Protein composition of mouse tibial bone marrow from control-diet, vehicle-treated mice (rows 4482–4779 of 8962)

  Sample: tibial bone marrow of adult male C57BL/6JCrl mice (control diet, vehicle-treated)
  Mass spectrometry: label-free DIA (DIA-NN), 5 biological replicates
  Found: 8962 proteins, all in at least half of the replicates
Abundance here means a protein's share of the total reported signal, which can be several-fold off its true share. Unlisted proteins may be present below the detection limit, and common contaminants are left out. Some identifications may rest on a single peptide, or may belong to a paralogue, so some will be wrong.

rank	gene_name	protein	share (ppm)	seen_in
4482	Scarb1	Scavenger receptor class B member 1	6.6	5/5
4483	Mrps6	Small ribosomal subunit protein bS6m	6.6	5/5
4484	Mrpl1	Large ribosomal subunit protein uL1m	6.5	5/5
4485	Rbm22	Pre-mRNA-splicing factor RBM22	6.5	5/5
4486	Exoc6	Exocyst complex component	6.5	5/5
4487	Fdx1	Adrenodoxin, mitochondrial	6.5	5/5
4488	Tusc1	Tumor suppressor candidate gene 1 protein homolog	6.5	5/5
4489	Tsc22d2	TSC22 domain family protein 2	6.5	5/5
4490	Uck2	Uridine-cytidine kinase 2	6.5	5/5
4491	Mia2	MIA SH3 domain ER export factor 2	6.5	5/5
4492	Arid2	AT-rich interactive domain-containing protein 2	6.5	5/5
4493	Csf3r	Granulocyte colony-stimulating factor receptor	6.5	5/5
4494	Mbl1	Mannose-binding protein A	6.5	5/5
4495	Wdr11	WD repeat-containing protein 11	6.5	5/5
4496	Mtmr12	Myotubularin-related protein 12	6.5	5/5
4497	Nfam1	NFAT activation molecule 1	6.5	5/5
4498	Vps35l	VPS35 endosomal protein-sorting factor-like	6.5	5/5
4499	Trmt6	tRNA (adenine(58)-N(1))-methyltransferase non-catalytic subunit TRM6	6.5	5/5
4500	Mtss1	Protein MTSS 1	6.5	5/5
4501	Taco1	Translational activator of cytochrome c oxidase 1	6.5	5/5
4502	P03977	Ig kappa chain V-III region 50S10.1	6.5	5/5
4503	Dcakd	Dephospho-CoA kinase domain-containing protein	6.5	5/5
4504	Mrpl50	Large ribosomal subunit protein mL50	6.5	5/5
4505	Exosc7	Exosome complex exonuclease RRP42	6.5	5/5
4506	Mff	Mitochondrial fission factor	6.5	5/5
4507	Arsa	Arylsulfatase A	6.5	5/5
4508	Rabl6	Rab-like protein 6	6.5	5/5
4509	Rala	Ras-related protein Ral-A	6.5	5/5
4510	Cenpk	Centromere protein K	6.5	5/5
4511	Pot1	Protection of telomeres protein 1	6.5	5/5
4512	IntS13	Integrator complex subunit 13	6.5	5/5
4513	Cirbp	Cold-inducible RNA-binding protein	6.5	5/5
4514	Zmiz1	Zinc finger MIZ domain-containing protein 1	6.5	5/5
4515	Lage3	EKC/KEOPS complex subunit Lage3	6.5	5/5
4516	Nt5e	5'-nucleotidase	6.5	5/5
4517	Cdca2	Cell division cycle-associated protein 2	6.5	5/5
4518	Wdr70	WD repeat-containing protein 70	6.5	5/5
4519	Mrps33	Small ribosomal subunit protein mS33	6.5	5/5
4520	H2-Eb1	Histocompatibility 2, class II antigen E beta	6.5	5/5
4521	Gadd45gip1	Large ribosomal subunit protein mL64	6.4	5/5
4522	Sppl2a	Signal peptide peptidase-like 2A	6.4	5/5
4523	Usp34	Ubiquitin carboxyl-terminal hydrolase 34	6.4	5/5
4524	Lgals8	Galectin-8	6.4	5/5
4525	Ganc	Glucosidase, alpha	6.4	5/5
4526	Zfp62	Zinc finger protein 62	6.4	5/5
4527	Otulin	Ubiquitin thioesterase otulin	6.4	5/5
4528	Atp2c1	Calcium-transporting ATPase type 2C member 1	6.4	5/5
4529	Mcpt4	Mast cell protease 4	6.4	5/5
4530	Sgk3	Serine/threonine-protein kinase Sgk3	6.4	5/5
4531	Anapc4	Anaphase-promoting complex subunit 4	6.4	5/5
4532	Sgcd	Delta-sarcoglycan	6.4	5/5
4533	Sil1	Nucleotide exchange factor SIL1	6.4	5/5
4534	Ctnnb1	Catenin beta-1	6.4	5/5
4535	Ccnb1	G2/mitotic-specific cyclin-B1	6.4	5/5
4536	Nr3c1	Glucocorticoid receptor	6.4	5/5
4537	Akap10	A-kinase anchor protein 10, mitochondrial	6.4	5/5
4538	Atp11c	Phospholipid-transporting ATPase	6.4	5/5
4539	Nsa2	Ribosome biogenesis protein NSA2 homolog	6.4	5/5
4540	Spc24	Kinetochore protein Spc24	6.4	5/5
4541	Trmt5	tRNA (guanine(37)-N(1))-methyltransferase	6.4	5/5
4542	Ighv1-74	Immunoglobulin heavy variable V1-74	6.4	5/5
4543	Naa35	N-alpha-acetyltransferase 35, NatC auxiliary subunit	6.4	5/5
4544	Pctp	Phosphatidylcholine transfer protein	6.4	5/5
4545	Nelfa	Negative elongation factor A	6.4	5/5
4546	Islr	Immunoglobulin superfamily containing leucine-rich repeat protein	6.4	5/5
4547	Nsmce1	Non-structural maintenance of chromosomes element 1 homolog	6.3	5/5
4548	Slfn5	Schlafen family member 5	6.3	5/5
4549	Cenpc	Centromere protein C	6.3	5/5
4550	Cd79a	B-cell antigen receptor complex-associated protein alpha chain	6.3	5/5
4551	Cnpy4	Protein canopy homolog 4	6.3	5/5
4552	Rnf40	E3 ubiquitin-protein ligase BRE1B	6.3	5/5
4553	Fndc3b	Fibronectin type III domain-containing protein 3B	6.3	5/5
4554	Trp53rka	non-specific serine/threonine protein kinase	6.3	5/5
4555	Gnao1	Guanine nucleotide-binding protein G(o) subunit alpha	6.3	5/5
4556	Nol9	Polynucleotide 5'-hydroxyl-kinase NOL9	6.3	5/5
4557	Zc3h7a	Zinc finger CCCH type containing 7 A	6.3	5/5
4558	Nfatc1	Nuclear factor of activated T cells, cytoplasmic, calcineurin dependent 1	6.3	5/5
4559	Atg2b	Autophagy-related protein 2 homolog B	6.3	5/5
4560	Vps39	Vam6/Vps39-like protein	6.3	5/5
4561	Marchf5	E3 ubiquitin-protein ligase MARCHF5	6.3	5/5
4562	Shoc2	Leucine-rich repeat protein SHOC-2	6.3	5/5
4563	Mettl1	tRNA (guanine-N(7)-)-methyltransferase	6.3	5/5
4564	Mrpl21	Large ribosomal subunit protein bL21m	6.3	5/5
4565	Ldah	Lipid droplet-associated hydrolase	6.3	5/5
4566	Axl	receptor protein-tyrosine kinase	6.3	5/5
4567	Nsmce4a	Non-structural maintenance of chromosomes element 4	6.3	5/5
4568	Mrpl47	Large ribosomal subunit protein uL29m	6.3	5/5
4569	Ube2f	NEDD8-conjugating enzyme UBE2F	6.3	5/5
4570	Med19	Mediator of RNA polymerase II transcription subunit 19	6.3	5/5
4571	P01644	Ig kappa chain V-V region HP R16.7	6.3	5/5
4572	Map3k5	Mitogen-activated protein kinase kinase kinase 5	6.3	5/5
4573	Xkr5	XK-related protein 5	6.3	5/5
4574	Ccdc9	Coiled-coil domain-containing protein 9	6.2	5/5
4575	Pnp2	Purine nucleoside phosphorylase	6.2	5/5
4576	Glmn	Glomulin	6.2	5/5
4577	Mrpl45	Large ribosomal subunit protein mL45	6.2	5/5
4578	Ndc80	Kinetochore protein NDC80 homolog	6.2	5/5
4579	Ubxn4	UBX domain-containing protein 4	6.2	5/5
4580	Pdcd2	Programmed cell death protein 2	6.2	5/5
4581	P3h1	Prolyl 3-hydroxylase 1	6.2	5/5
4582	Cpn1	Carboxypeptidase N catalytic chain	6.2	5/5
4583	Q9D7E4	UPF0449 protein C19orf25 homolog	6.2	5/5
4584	Ubxn2b	UBX domain-containing protein 2B	6.2	5/5
4585	Cdkn2d	Cyclin-dependent kinase 4 inhibitor D	6.2	5/5
4586	Mrps9	Small ribosomal subunit protein uS9m	6.2	5/5
4587	Kyat3	Kynurenine--oxoglutarate transaminase 3	6.2	5/5
4588	Nup42	Nucleoporin NUP42	6.2	5/5
4589	Zdhhc20	Palmitoyltransferase ZDHHC20	6.2	5/5
4590	Entpd5	Ectonucleoside triphosphate diphosphohydrolase 5	6.2	5/5
4591	Gpatch11	G patch domain-containing protein 11	6.2	5/5
4592	Mup2	Major urinary protein 2	6.2	5/5
4593	Mcm3ap	Germinal-center associated nuclear protein	6.2	5/5
4594	Iigp1	Interferon-inducible GTPase 1	6.2	5/5
4595	Pacsin1	Protein kinase C and casein kinase substrate in neurons protein 1	6.2	5/5
4596	Tmod4	Tropomodulin-4	6.2	3/5
4597	Dnph1	5-hydroxymethyl-dUMP N-hydrolase	6.2	5/5
4598	Spast	Spastin	6.2	5/5
4599	Samsn1	SAM domain-containing protein SAMSN-1	6.2	5/5
4600	Trim72	Tripartite motif-containing protein 72	6.2	5/5
4601	Tmem11	Transmembrane protein 11, mitochondrial	6.2	5/5
4602	Igf1r	Insulin-like growth factor 1 receptor	6.1	5/5
4603	Trappc12	Trafficking protein particle complex subunit 12	6.1	5/5
4604	Hs1bp3	HCLS1-binding protein 3	6.1	5/5
4605	Smarca2	SWI/SNF-related matrix-associated actin-dependent regulator of chromatin subfamily A member 2	6.1	5/5
4606	Osbpl10	Oxysterol-binding protein-related protein 10	6.1	4/5
4607	Ube2e3	Ubiquitin-conjugating enzyme E2 E3	6.1	5/5
4608	Tbl1x	F-box-like/WD repeat-containing protein TBL1X	6.1	5/5
4609	Ggps1	Geranylgeranyl pyrophosphate synthase	6.1	5/5
4610	Tmem258	Dolichyl-diphosphooligosaccharide--protein glycosyltransferase subunit TMEM258	6.1	5/5
4611	Ythdf3	YTH domain-containing family protein 3	6.1	5/5
4612	Taok2	Serine/threonine-protein kinase TAO2	6.1	5/5
4613	Phospho1	Phosphoethanolamine/phosphocholine phosphatase	6.1	5/5
4614	Dok2	Docking protein 2	6.1	5/5
4615	Itgb5	Integrin beta-5	6.1	5/5
4616	Acad10	Acyl-CoA dehydrogenase family member 10	6.1	5/5
4617	Ceacam1	Cell adhesion molecule CEACAM1	6.1	5/5
4618	Hltf	Helicase-like transcription factor	6.1	5/5
4619	Tmem263	Transmembrane protein 263	6.1	5/5
4620	Ston2	Stonin-2	6.1	5/5
4621	Tmem230	Transmembrane protein 230	6.1	5/5
4622	Sccpdh	Saccharopine dehydrogenase-like oxidoreductase	6.1	5/5
4623	Nfkb2	Nuclear factor NF-kappa-B p100 subunit	6.1	5/5
4624	Clec2d	C-type lectin domain family 2 member D	6.1	5/5
4625	Parp9	Protein mono-ADP-ribosyltransferase PARP9	6.1	5/5
4626	Mup1	Major urinary protein 1	6.1	5/5
4627	Zmynd8	Zinc finger, MYND-type containing 8	6.1	5/5
4628	Pnisr	Arginine/serine-rich protein PNISR	6.1	5/5
4629	Mt-Cyb	Cytochrome b	6.1	5/5
4630	Wdr46	WD repeat-containing protein 46	6.1	5/5
4631	Gtf2e2	General transcription factor IIE subunit 2	6.1	5/5
4632	Fibp	Acidic fibroblast growth factor intracellular-binding protein	6	5/5
4633	Mzb1	Marginal zone B- and B1-cell-specific protein	6	5/5
4634	Cenpu	Centromere protein U	6	5/5
4635	Chil4	Chitinase-like protein 4	6	5/5
4636	Gng11	Guanine nucleotide-binding protein G(I)/G(S)/G(O) subunit gamma-11	6	5/5
4637	Nup188	Nucleoporin NUP188	6	5/5
4638	Elmod2	ELMO domain-containing protein 2	6	5/5
4639	Tnpo2	Transportin-2	6	5/5
4640	Bmp2k	BMP-2-inducible protein kinase	6	5/5
4641	Pcnt	Pericentrin (kendrin)	6	5/5
4642	Gosr1	Golgi SNAP receptor complex member 1	6	5/5
4643	Dglucy	D-glutamate cyclase, mitochondrial	6	5/5
4644	Aida	Axin interactor, dorsalization-associated protein	6	5/5
4645	Mphosph6	M-phase phosphoprotein 6	6	5/5
4646	Mccc2	Methylcrotonoyl-CoA carboxylase beta chain, mitochondrial	6	5/5
4647	Dctn6	Dynactin subunit 6	6	5/5
4648	Taf5	TATA-box binding protein associated factor 5	6	5/5
4649	Gnpat	Dihydroxyacetone phosphate acyltransferase	6	5/5
4650	Chchd6	MICOS complex subunit Mic25	6	5/5
4651	Irf8	Interferon regulatory factor 8	6	5/5
4652	Akr1b8	Aldose reductase-related protein 2	6	5/5
4653	Csrp2	Cysteine and glycine-rich protein 2	6	5/5
4654	Myo1b	Unconventional myosin-Ib	6	5/5
4655	Coro2a	Coronin-2A	6	5/5
4656	Echdc1	Ethylmalonyl-CoA decarboxylase	6	5/5
4657	Zfpm1	Zinc finger protein ZFPM1	6	5/5
4658	Maob	Amine oxidase [flavin-containing] B	6	5/5
4659	Gins4	DNA replication complex GINS protein SLD5	6	5/5
4660	Gpsm1	G-protein-signaling modulator 1	6	5/5
4661	Mrpl46	Large ribosomal subunit protein mL46	6	5/5
4662	Olfml2b	Olfactomedin-like protein 2B	5.9	5/5
4663	Ddx20	Probable ATP-dependent RNA helicase DDX20	5.9	5/5
4664	Trappc2l	Trafficking protein particle complex subunit 2-like protein	5.9	5/5
4665	Ccr1	C-C chemokine receptor type 1	5.9	4/5
4666	Mrps30	Large ribosomal subunit protein mL65	5.9	5/5
4667	Leo1	RNA polymerase-associated protein LEO1	5.9	5/5
4668	Trim10	Tripartite motif-containing protein 10	5.9	5/5
4669	Aldh1l1	Cytosolic 10-formyltetrahydrofolate dehydrogenase	5.9	5/5
4670	Mettl5	rRNA N(6)-adenosine-methyltransferase METTL5	5.9	5/5
4671	Edem1	ER degradation-enhancing alpha-mannosidase-like protein 1	5.9	5/5
4672	Terf2ip	Telomeric repeat-binding factor 2-interacting protein 1	5.9	5/5
4673	Ermap	Erythroid membrane-associated protein	5.9	5/5
4674	Ly6g	Lymphocyte antigen 6G	5.9	5/5
4675	Rab3gap1	Rab3 GTPase-activating protein catalytic subunit	5.9	5/5
4676	Fmnl2	Formin-like protein 2	5.9	5/5
4677	Zwint	Outer kinetochore KNL1 complex subunit ZWINT	5.9	5/5
4678	Iba57	Iron-sulfur cluster assembly factor IBA57, mitochondrial	5.9	5/5
4679	Lemd2	LEM domain-containing protein 2	5.9	5/5
4680	Mrpl28	Large ribosomal subunit protein bL28m	5.9	5/5
4681	Mfn1	Mitofusin-1	5.9	5/5
4682	Lrrc45	Leucine-rich repeat-containing protein 45	5.9	5/5
4683	Ctu2	Cytoplasmic tRNA 2-thiolation protein 2	5.9	5/5
4684	Adam17	Disintegrin and metalloproteinase domain-containing protein 17	5.9	5/5
4685	Mcam	Cell surface glycoprotein MUC18	5.9	5/5
4686	Arap3	Arf-GAP with Rho-GAP domain, ANK repeat and PH domain-containing protein 3	5.9	5/5
4687	Med18	Mediator of RNA polymerase II transcription subunit 18	5.9	5/5
4688	Slc35b2	Adenosine 3'-phospho 5'-phosphosulfate transporter 1	5.9	5/5
4689	Slu7	Pre-mRNA-splicing factor SLU7	5.9	5/5
4690	Atf7ip	Activating transcription factor 7-interacting protein 1	5.9	5/5
4691	Cyp4f3	Cytochrome P450 4F3	5.8	5/5
4692	Mecr	Enoyl-[acyl-carrier-protein] reductase, mitochondrial	5.8	5/5
4693	Adap1	ArfGAP with dual PH domains 1	5.8	5/5
4694	Rapgef6	Rap guanine nucleotide exchange factor (GEF) 6	5.8	5/5
4695	Bod1l	Biorientation of chromosomes in cell division protein 1-like 1	5.8	5/5
4696	Chd1l	Chromodomain-helicase-DNA-binding protein 1-like	5.8	5/5
4697	Anpep	Aminopeptidase N	5.8	5/5
4698	Fntb	Protein farnesyltransferase subunit beta	5.8	5/5
4699	Btd	Biotinidase	5.8	5/5
4700	Trim58	E3 ubiquitin-protein ligase TRIM58	5.8	5/5
4701	Clec7a	C-type lectin domain family 7 member A	5.8	5/5
4702	Mtr	Methionine synthase	5.8	5/5
4703	Stx5	Syntaxin-5	5.8	5/5
4704	Cep55	Centrosomal protein of 55 kDa	5.8	5/5
4705	Tmem205	Transmembrane protein 205	5.8	5/5
4706	Fer	Tyrosine-protein kinase Fer	5.8	5/5
4707	Wdfy2	WD repeat and FYVE domain-containing protein 2	5.8	5/5
4708	Zfand6	AN1-type zinc finger protein 6	5.8	5/5
4709	Entpd7	Ectonucleoside triphosphate diphosphohydrolase 7	5.8	5/5
4710	Vps33a	Vacuolar protein sorting-associated protein 33A	5.8	5/5
4711	Kbtbd11	Kelch repeat and BTB domain-containing protein 11	5.8	5/5
4712	Exosc3	Exosome complex component RRP40	5.8	5/5
4713	Ddx3y	ATP-dependent RNA helicase DDX3Y	5.8	5/5
4714	Rbbp6	E3 ubiquitin-protein ligase RBBP6	5.8	5/5
4715	Rsf1	Remodeling and spacing factor 1	5.8	5/5
4716	Srgap2	SLIT-ROBO Rho GTPase-activating protein 2	5.8	5/5
4717	Prkci	Protein kinase C iota type	5.8	5/5
4718	Inpp5k	Inositol polyphosphate 5-phosphatase K	5.8	5/5
4719	Ubl7	Ubiquitin-like protein 7	5.8	5/5
4720	Rad51ap1	RAD51-associated protein 1	5.7	5/5
4721	Chmp2b	Charged multivesicular body protein 2b	5.7	5/5
4722	Fgd4	FYVE, RhoGEF and PH domain-containing protein 4	5.7	5/5
4723	Rasip1	Ras-interacting protein 1	5.7	5/5
4724	Ctdsp1	Carboxy-terminal domain RNA polymerase II polypeptide A small phosphatase 1	5.7	5/5
4725	Ndufaf4	NADH dehydrogenase [ubiquinone] 1 alpha subcomplex assembly factor 4	5.7	5/5
4726	Ppp2r2d	Serine/threonine-protein phosphatase 2A 55 kDa regulatory subunit B delta isoform	5.7	5/5
4727	Pltp	Phospholipid transfer protein	5.7	5/5
4728	Crcp	DNA-directed RNA polymerase III subunit RPC9	5.7	5/5
4729	Taf9	Transcription initiation factor TFIID subunit 9	5.7	5/5
4730	Slc31a1	High affinity copper uptake protein 1	5.7	5/5
4731	Slc35f6	Solute carrier family 35 member F6	5.7	5/5
4732	Dhx37	DEAH (Asp-Glu-Ala-His) box polypeptide 37	5.7	5/5
4733	Ppp1r12c	Protein phosphatase 1 regulatory subunit 12C	5.7	5/5
4734	Mroh1	Maestro heat-like repeat-containing protein family member 1	5.7	5/5
4735	Mgat5	Alpha-1,6-mannosylglycoprotein 6-beta-N-acetylglucosaminyltransferase A	5.7	5/5
4736	Birc5	Baculoviral IAP repeat-containing protein 5	5.7	5/5
4737	Tigar	Fructose-2,6-bisphosphatase TIGAR	5.7	5/5
4738	Srpk2	SRSF protein kinase 2	5.7	5/5
4739	Ambp	Protein AMBP	5.7	5/5
4740	Smarcad1	SWI/SNF-related matrix-associated actin-dependent regulator of chromatin subfamily A containing DEAD/H box 1	5.7	5/5
4741	Tbc1d2	TBC1 domain family member 2A	5.7	5/5
4742	Ppp1r8	Nuclear inhibitor of protein phosphatase 1	5.6	5/5
4743	Xpo6	Exportin-6	5.6	5/5
4744	Slc9a9	Sodium/hydrogen exchanger 9	5.6	5/5
4745	Mrpl27	Large ribosomal subunit protein bL27m	5.6	5/5
4746	Etfrf1	Electron transfer flavoprotein regulatory factor 1	5.6	5/5
4747	Chek2	Serine/threonine-protein kinase Chk2	5.6	5/5
4748	Rpp25l	Ribonuclease P protein subunit p25-like protein	5.6	5/5
4749	Smarcd1	SWI/SNF-related matrix-associated actin-dependent regulator of chromatin subfamily D member 1	5.6	5/5
4750	Pigu	GPI-anchor transamidase component PIGU	5.6	5/5
4751	Rbm34	RNA-binding protein 34	5.6	5/5
4752	Irf2	Interferon regulatory factor 2	5.6	5/5
4753	Uqcc1	Ubiquinol-cytochrome c reductase complex assembly factor 1	5.6	5/5
4754	Mpp2	MAGUK p55 subfamily member 2	5.6	5/5
4755	Patl1	Protein PAT1 homolog 1	5.6	5/5
4756	Ralgapa1	Ral GTPase activating protein, alpha subunit 1	5.6	5/5
4757	Slc12a2	Solute carrier family 12 member 2	5.6	5/5
4758	Rasa2	Ras GTPase-activating protein 2	5.6	5/5
4759	Epg5	Ectopic P granules protein 5 homolog	5.6	5/5
4760	Ercc2	General transcription and DNA repair factor IIH helicase subunit XPD	5.6	5/5
4761	Wars2	Tryptophan--tRNA ligase, mitochondrial	5.6	5/5
4762	Swi5	DNA repair protein SWI5 homolog	5.6	5/5
4763	Mtm1	Myotubularin	5.6	5/5
4764	Pla2g4c	Cytosolic phospholipase A2 gamma	5.6	5/5
4765	Trim12c	Tripartite motif-containing 12C	5.6	5/5
4766	Afg2a	ATPase family gene 2 protein homolog A	5.6	5/5
4767	Sel1l	Protein sel-1 homolog 1	5.6	5/5
4768	E2f4	Transcription factor E2F4	5.5	5/5
4769	Gm12250	Interferon-gamma-inducible GTPase 10	5.5	5/5
4770	Taf10	Transcription initiation factor TFIID subunit 10	5.5	5/5
4771	Ebf1	Transcription factor COE1	5.5	5/5
4772	Skic3	Superkiller complex protein 3	5.5	5/5
4773	Dcaf11	DDB1- and CUL4-associated factor 11	5.5	5/5
4774	Arhgap26	Rho GTPase-activating protein 26	5.5	5/5
4775	Tprkb	EKC/KEOPS complex subunit Tprkb	5.5	5/5
4776	Numb	Protein numb homolog	5.5	5/5
4777	Polh	DNA polymerase eta	5.5	4/5
4778	Sypl2	Synaptophysin-like protein 2	5.5	4/5
4779	Gtf3c5	General transcription factor 3C polypeptide 5	5.5	5/5